dr1 (Protein Dr1), Danio rerio [Q08BR1]

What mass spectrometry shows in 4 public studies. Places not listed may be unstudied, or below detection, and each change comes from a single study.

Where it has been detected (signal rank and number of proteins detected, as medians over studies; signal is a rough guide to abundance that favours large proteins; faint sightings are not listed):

  PAC2 cells [rank 2100 of 6400 (1 study)]
  larval trunk [rank 2200 of 5700 (1 study)]
  liver [rank 2200 of 5200 (1 study)]
  atrium [rank 3400 of 5300 (1 study)]